# Classical Hodgkin lymphoma cells versus small lymphocytic lymphoma cells microdissected from one human composite lymphoma [1-141 of 283]

Two lymphomas growing in the same lymph node of one patient, classical Hodgkin lymphoma and small lymphocytic lymphoma, were laser-microdissected from formalin-fixed, paraffin-embedded tissue and their proteomes compared. Small lymphocytic lymphoma consists of slowly dividing mature B cells, whereas the Hodgkin and Reed-Sternberg cells of classical Hodgkin lymphoma have largely lost their B-cell program and are embedded in a mixed inflammatory background.

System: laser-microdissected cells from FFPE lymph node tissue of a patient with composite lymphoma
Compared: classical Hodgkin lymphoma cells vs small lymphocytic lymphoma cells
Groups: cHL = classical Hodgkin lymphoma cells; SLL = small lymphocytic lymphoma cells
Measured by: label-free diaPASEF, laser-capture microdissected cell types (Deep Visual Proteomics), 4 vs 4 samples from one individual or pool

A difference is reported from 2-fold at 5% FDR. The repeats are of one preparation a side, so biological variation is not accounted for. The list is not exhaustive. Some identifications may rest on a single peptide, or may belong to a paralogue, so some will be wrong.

Of 2810 proteins tested, 155 were higher and 128 lower in “cHL” than in “SLL”.

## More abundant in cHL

| Gene | Accession | Description | Fold change | Consistent replicates | q |
| --- | --- | --- | --- | --- | --- |
| SMC2 | O95347 | Structural maintenance of chromosomes protein 2 | 11× | 4/4 | 5e-05 |
| G3BP2 | Q9UN86 | Ras GTPase-activating protein-binding protein 2 | 8.7× | 4/4 | 0.01 |
| PLCG1 | P19174 | 1-phosphatidylinositol 4,5-bisphosphate phosphodiesterase gamma-1 | 8.6× | 4/4 | 0.01 |
| KPNA2 | P52292 | Importin subunit alpha-1 | 8.2× | 4/4 | 6e-05 |
| IRF4 | Q15306 | Interferon regulatory factor 4 | 7.5× | 4/4 | 1e-05 |
| FSCN1 | Q16658 | Fascin | 6.1× | 4/4 | 2e-05 |
| CDK1 | P06493 | Cyclin-dependent kinase 1 | 5.5× | 4/4 | 0.01 |
| HNRNPLL | Q8WVV9 | Heterogeneous nuclear ribonucleoprotein L-like | 5.4× | 4/4 | 0.03 |
| FASN | P49327 | Fatty acid synthase | 5.2× | 4/4 | 4e-05 |
| YTHDF2 | Q9Y5A9 | YTH domain-containing family protein 2 | 4.6× | 4/4 | 0.008 |
| AZGP1 | P25311 | Zinc-alpha-2-glycoprotein | 4.4× | 4/4 | 0.0002 |
| TUBB2A/TUBB2B | Q13885 | Tubulin beta-2A chain | 4.4× | 4/4 | 0.0006 |
| GPN1 | Q9HCN4 | GPN-loop GTPase 1 | 4.3× | 4/4 | 0.01 |
| B2M | P61769 | Beta-2-microglobulin | 4.3× | 4/4 | 0.02 |
| RPL7L1 | Q6DKI1 | Ribosomal protein uL30-like | 4.1× | 4/4 | 2e-05 |
| SMC4 | Q9NTJ3 | Structural maintenance of chromosomes protein 4 | 4.1× | 4/4 | 0.02 |
| CTSC | P53634 | Dipeptidyl peptidase 1 | 3.8× | 4/4 | 0.02 |
| TXN | P10599 | Thioredoxin | 3.8× | 4/4 | 2e-08 |
| PCNA | P12004 | Proliferating cell nuclear antigen | 3.8× | 4/4 | 6e-07 |
| TOP2A/TOP2B | P11388 | DNA topoisomerase 2-alpha | 3.8× | 4/4 | 0.04 |
| PYCR2 | Q96C36 | Pyrroline-5-carboxylate reductase 2 | 3.7× | 4/4 | 0.004 |
| HSPH1 | Q92598 | Heat shock protein 105 kDa | 3.7× | 4/4 | 5e-07 |
| TUBB3/TUBB6 | Q13509 | Tubulin beta-3 chain | 3.7× | 4/4 | 0.01 |
| PHGDH | O43175 | D-3-phosphoglycerate dehydrogenase | 3.6× | 4/4 | 0.0001 |
| MARCKS | P29966 | Myristoylated alanine-rich C-kinase substrate | 3.6× | 4/4 | 6e-06 |
| ACOT7 | O00154 | Cytosolic acyl coenzyme A thioester hydrolase | 3.6× | 4/4 | 0.001 |
| PAICS | P22234 | Bifunctional phosphoribosylaminoimidazole carboxylase/phosphoribosylaminoimidazole succinocarboxamide synthetase | 3.6× | 4/4 | 2e-06 |
| GBP5 | Q96PP8 | Guanylate-binding protein 5 | 3.5× | 4/4 | 2e-05 |
| TFRC | P02786 | Transferrin receptor protein 1 | 3.4× | 4/4 | 4e-05 |
| DDX21 | Q9NR30 | Nucleolar RNA helicase 2 | 3.3× | 4/4 | 6e-07 |
| APOL2 | Q9BQE5 | Apolipoprotein L2 | 3.3× | 4/4 | 0.001 |
| BZW1 | Q7L1Q6 | eIF5-mimic protein 2 | 3.3× | 4/4 | 0.03 |
| EIF2B3 | Q9NR50 | Translation initiation factor eIF2B subunit gamma | 3.3× | 4/4 | 0.006 |
| PPA1 | Q15181 | Inorganic pyrophosphatase | 3.3× | 4/4 | 0.0002 |
| DNAJA1 | P31689 | DnaJ homolog subfamily A member 1 | 3.2× | 4/4 | 8e-06 |
| ICAM1 | P05362 | Intercellular adhesion molecule 1 | 3.2× | 3/3 | 0.01 |
| NUDC | Q9Y266 | Nuclear migration protein nudC | 3.2× | 4/4 | 2e-05 |
| EEF1B2 | P24534 | Elongation factor 1-beta | 3.2× | 4/4 | 6e-06 |
| SEC23B | Q15437 | Protein transport protein Sec23B | 3.2× | 4/4 | 0.02 |
| BCCIP | Q9P287 | BRCA2 and CDKN1A-interacting protein | 3.2× | 4/4 | 0.03 |
| EIF4G1 | Q04637 | Eukaryotic translation initiation factor 4 gamma 1 | 3.2× | 4/4 | 0.0001 |
| RRM1 | P23921 | Ribonucleoside-diphosphate reductase large subunit | 3.1× | 4/4 | 0.001 |
| CD44 | P16070 | CD44 antigen | 3.1× | 4/4 | 0.002 |
| DUT | P33316 | Deoxyuridine 5'-triphosphate nucleotidohydrolase, mitochondrial | 3× | 4/4 | 0.0002 |
| IPO9 | Q96P70 | Importin-9 | 3× | 4/4 | 0.005 |
| HLA-DPA1 | P20036 | HLA class II histocompatibility antigen, DP alpha 1 chain | 3× | 4/4 | 0.002 |
| ACTA2/ACTG2 | P62736 | Actin, aortic smooth muscle | 3× | 4/4 | 4e-06 |
| LGALS1 | P09382 | Galectin-1 | 2.9× | 4/4 | 7e-07 |
| CACYBP | Q9HB71 | Calcyclin-binding protein | 2.9× | 4/4 | 2e-05 |
| CAPRIN1 | Q14444 | Caprin-1 | 2.9× | 4/4 | 0.009 |
| NPM3 | O75607 | Nucleoplasmin-3 | 2.9× | 4/4 | 1e-05 |
| RPS6 | P62753 | Small ribosomal subunit protein eS6 | 2.9× | 4/4 | 1e-06 |
| LYAR | Q9NX58 | Cell growth-regulating nucleolar protein | 2.9× | 4/4 | 0.02 |
| GBP1/GBP2 | P32455 | Guanylate-binding protein 1 | 2.8× | 4/4 | 0.0001 |
| PHIP | Q8WWQ0 | PH-interacting protein | 2.8× | 4/4 | 0.01 |
| PABPC1 | P11940 | Polyadenylate-binding protein 1 | 2.8× | 4/4 | 4e-07 |
| SNX1 | Q13596 | Sorting nexin-1 | 2.8× | 4/4 | 0.001 |
| STMN1 | P16949 | Stathmin | 2.8× | 4/4 | 2e-05 |
| FYB1 | O15117 | FYN-binding protein 1 | 2.8× | 4/4 | 0.0007 |
| MCM4 | P33991 | DNA replication licensing factor MCM4 | 2.7× | 4/4 | 4e-06 |
| MCM6 | Q14566 | DNA replication licensing factor MCM6 | 2.7× | 4/4 | 1e-06 |
| SH3KBP1 | Q96B97 | SH3 domain-containing kinase-binding protein 1 | 2.7× | 4/4 | 0.0002 |
| PTPRC | P08575 | Receptor-type tyrosine-protein phosphatase C | 2.7× | 4/4 | 5e-05 |
| NOL10 | Q9BSC4 | Nucleolar protein 10 | 2.7× | 4/4 | 0.03 |
| FABP5 | Q01469 | Fatty acid-binding protein 5 | 2.7× | 4/4 | 2e-07 |

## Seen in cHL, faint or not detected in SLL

| Gene name | Protein id | Description | Replicates detected |
| --- | --- | --- | --- |
| TUBB2B | Q9BVA1 | Tubulin beta-2B chain | 4/4 |
| NCAPH | Q15003 | Condensin complex subunit 2 | 4/4 |
| RRM2 | P31350 | Ribonucleoside-diphosphate reductase subunit M2 | 4/4 |
| SLC1A5 | Q15758 | Neutral amino acid transporter B(0) | 4/4 |
| UBAP2 | Q5T6F2 | Ubiquitin-associated protein 2 | 4/4 |
| PRKD2 | Q9BZL6 | Serine/threonine-protein kinase D2 | 4/4 |
| LY75 | O60449 | Lymphocyte antigen 75 | 4/4 |
| KIFC1 | Q9BW19 | Kinesin-like protein KIFC1 | 4/4 |
| NCCRP1 | Q6ZVX7 | F-box only protein 50 | 4/4 |
| SCO2 | O43819 | Protein SCO2 homolog, mitochondrial | 4/4 |
| MARS2 | Q96GW9 | Methionine--tRNA ligase, mitochondrial | 4/4 |
| TTC1 | Q99614 | Tetratricopeptide repeat protein 1 | 4/4 |

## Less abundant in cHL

| Symbol | Accession | Protein | Fold change | Consistent replicates | q |
| --- | --- | --- | --- | --- | --- |
| IGHV1-18 | A0A0C4DH31 | Immunoglobulin heavy variable 1-18 | 6.2× | 2/2 | 0.009 |
| ADO | Q96SZ5 | 2-aminoethanethiol dioxygenase | 5.2× | 4/4 | 0.0006 |
| MNDA | P41218 | Myeloid cell nuclear differentiation antigen | 4.6× | 4/4 | 1e-06 |
| FOXP1 | Q9H334 | Forkhead box protein P1 | 4.5× | 4/4 | 0.005 |
| LENG1 | Q96BZ8 | Leukocyte receptor cluster member 1 | 4.5× | 4/4 | 1e-06 |
| SCLY | Q96I15 | Selenocysteine lyase | 4.3× | 3/3 | 0.01 |
| PAX5 | Q02548 | Paired box protein Pax-5 | 4.3× | 2/2 | 0.0001 |
| TEX10 | Q9NXF1 | Testis-expressed protein 10 | 4.1× | 4/4 | 0.02 |
| CHMP1A | Q9HD42 | Charged multivesicular body protein 1a | 3.9× | 4/4 | 0.02 |
| ATRX | P46100 | Transcriptional regulator ATRX | 3.7× | 4/4 | 0.01 |
| ALOX5 | P09917 | Polyunsaturated fatty acid 5-lipoxygenase | 3.7× | 4/4 | 0.0001 |
| KDM4B | O94953 | Lysine-specific demethylase 4B | 3.6× | 4/4 | 0.006 |
| HLA-DOB | P13765 | HLA class II histocompatibility antigen, DO beta chain | 3.6× | 4/4 | 0.005 |
| STRBP | Q96SI9 | Spermatid perinuclear RNA-binding protein | 3.5× | 4/4 | 0.003 |
| LSM3 | P62310 | U6 snRNA-associated Sm-like protein LSm3 | 3.5× | 4/4 | 0.0001 |
| STAP1 | Q9ULZ2 | Signal-transducing adaptor protein 1 | 3.5× | 2/2 | 0.05 |
| SH3GLB2 | Q9NR46 | Endophilin-B2 | 3.5× | 4/4 | 0.02 |
| ERCC3 | P19447 | General transcription and DNA repair factor IIH helicase/translocase subunit XPB | 3.4× | 3/3 | 0.04 |
| CUTC | Q9NTM9 | Copper homeostasis protein cutC homolog | 3.4× | 4/4 | 0.006 |
| ATM | Q13315 | Serine-protein kinase ATM | 3.3× | 4/4 | 1e-05 |
| DSN1 | Q9H410 | Kinetochore-associated protein DSN1 homolog | 3.3× | 3/3 | 0.02 |
| NCF1B/NCF1C/NCF1 | A6NI72 | Putative neutrophil cytosol factor 1B | 3.3× | 4/4 | 5e-06 |
| HIP1R | O75146 | Huntingtin-interacting protein 1-related protein | 3.3× | 4/4 | 0.008 |
| ACSF2 | Q96CM8 | Medium-chain acyl-CoA ligase ACSF2, mitochondrial | 3.1× | 3/3 | 8e-05 |
| SREK1 | Q8WXA9 | Splicing regulatory glutamine/lysine-rich protein 1 | 3.1× | 4/4 | 0.02 |
| SKIL | P12757 | Ski-like protein | 3× | 4/4 | 0.0001 |
| MMAB | Q96EY8 | Corrinoid adenosyltransferase MMAB | 2.9× | 4/4 | 0.006 |
| CCDC88A | Q3V6T2 | Girdin | 2.9× | 4/4 | 0.001 |
| JCHAIN | P01591 | Immunoglobulin J chain | 2.9× | 4/4 | 0.002 |
| AGPAT5 | Q9NUQ2 | 1-acyl-sn-glycerol-3-phosphate acyltransferase epsilon | 2.9× | 4/4 | 0.003 |
| SYK | P43405 | Tyrosine-protein kinase SYK | 2.8× | 4/4 | 1e-05 |
| SP100 | P23497 | Nuclear autoantigen Sp-100 | 2.8× | 4/4 | 0.0003 |
| FLI1 | Q01543 | Friend leukemia integration 1 transcription factor | 2.8× | 4/4 | 0.02 |
| COL4A2 | P08572 | Collagen alpha-2(IV) chain | 2.7× | 4/4 | 8e-07 |
| COL6A1 | P12109 | Collagen alpha-1(VI) chain | 2.7× | 4/4 | 2e-08 |
| COL6A2 | P12110 | Collagen alpha-2(VI) chain | 2.7× | 4/4 | 2e-08 |
| RBM12B | Q8IXT5 | RNA-binding protein 12B | 2.7× | 4/4 | 0.03 |
| COL6A3 | P12111 | Collagen alpha-3(VI) chain | 2.7× | 4/4 | 2e-08 |
| GGA2 | Q9UJY4 | ADP-ribosylation factor-binding protein GGA2 | 2.7× | 4/4 | 0.03 |
| EPX | P11678 | Eosinophil peroxidase | 2.7× | 4/4 | 8e-07 |
| IKZF3 | Q9UKT9 | Zinc finger protein Aiolos | 2.7× | 4/4 | 0.0001 |
| MPG | P29372 | DNA-3-methyladenine glycosylase | 2.7× | 4/4 | 0.0003 |
| PML | P29590 | Protein PML | 2.7× | 4/4 | 3e-06 |
| YY2/YY1 | O15391 | Transcription factor YY2 | 2.7× | 4/4 | 0.0006 |
| IRAG2 | Q12912 | Inositol 1,4,5-triphosphate receptor associated 2 | 2.6× | 4/4 | 8e-05 |
| LTA4H | P09960 | Leukotriene A-4 hydrolase | 2.6× | 4/4 | 5e-07 |
| SMARCD2 | Q92925 | SWI/SNF-related matrix-associated actin-dependent regulator of chromatin subfamily D member 2 | 2.6× | 4/4 | 7e-05 |
| ZNF438 | Q7Z4V0 | Zinc finger protein 438 | 2.6× | 3/3 | 0.01 |
| GON7 | Q9BXV9 | EKC/KEOPS complex subunit GON7 | 2.6× | 4/4 | 0.008 |
| AHSG | P02765 | Alpha-2-HS-glycoprotein | 2.6× | 4/4 | 0.01 |
| HSPG2 | P98160 | Basement membrane-specific heparan sulfate proteoglycan core protein | 2.6× | 4/4 | 4e-05 |
| COLQ | Q9Y215 | Acetylcholinesterase collagenic tail peptide | 2.6× | 4/4 | 2e-06 |
| SHROOM3 | Q8TF72 | Protein Shroom3 | 2.6× | 4/4 | 2e-06 |
| OAS3 | Q9Y6K5 | 2'-5'-oligoadenylate synthase 3 | 2.5× | 4/4 | 0.01 |
| DCN | P07585 | Decorin | 2.5× | 4/4 | 0.007 |
| AKAP9 | Q99996 | A-kinase anchor protein 9 | 2.5× | 4/4 | 0.02 |
| MEF2C | Q06413 | Myocyte-specific enhancer factor 2C | 2.5× | 2/2 | 0.008 |
| SART3 | Q15020 | Spliceosome associated factor 3, U4/U6 recycling protein | 2.5× | 4/4 | 2e-06 |
| TSTD1 | Q8NFU3 | Thiosulfate:glutathione sulfurtransferase | 2.5× | 4/4 | 6e-07 |
| ASH2L | Q9UBL3 | Set1/Ash2 histone methyltransferase complex subunit ASH2 | 2.4× | 4/4 | 0.02 |
| CPSF1 | Q10570 | Cleavage and polyadenylation specificity factor subunit 1 | 2.4× | 4/4 | 0.0007 |
| SRPK1 | Q96SB4 | SRSF protein kinase 1 | 2.4× | 4/4 | 0.002 |
| MACROH2A1/MACROH2A2 | O75367 | Core histone macro-H2A.1 | 2.4× | 4/4 | 2e-06 |
| AIDA | Q96BJ3 | Axin interactor, dorsalization-associated protein | 2.4× | 4/4 | 0.01 |

The Hodgkin lymphoma side is higher in proliferation and DNA replication proteins (SMC2, SMC4, PCNA, TOP2A, CDK1, MCM4, RRM2) and in IRF4 and fascin, while the B-cell factors PAX5 and FOXP1 and an immunoglobulin heavy-chain variable region are lower. Part of the difference may come from non-malignant T cells and myeloid cells captured around the Hodgkin cells. All samples come from one patient.